**Bos taurus TMED7 (TMED7 protein)**

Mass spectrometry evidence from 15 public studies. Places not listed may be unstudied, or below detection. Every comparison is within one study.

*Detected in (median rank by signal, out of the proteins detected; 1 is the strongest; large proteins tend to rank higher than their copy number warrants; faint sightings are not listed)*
- cumulus cells | no. 160 of 2100 (1 study)
- myoblasts | no. 270 of 4800 (1 study)
- granulosa cells | no. 460 of 4100 (1 study)
- testis | no. 490 of 4400 (1 study)
- corpus luteum | no. 530 of 1700 (1 study)
- anterior pituitary | no. 810 of 3800 (1 study)
- embryo | no. 620 of 1700 (1 study)
- endometrial epithelial cells | no. 690 of 1700 (1 study)
- kidney | no. 1300 of 5200 (1 study)
- blastocyst | no. 940 of 2200 (2 studies, 900 to 970)
- 8-12 cell embryo | no. 870 of 1600 (1 study)
- rumen epithelium | no. 1300 of 3000 (1 study)
- milk somatic cells | no. 990 of 1500 (1 study)
- submandibular gland | no. 1600 of 3100 (1 study)
- arcuate nucleus | no. 2100 of 4300 (1 study)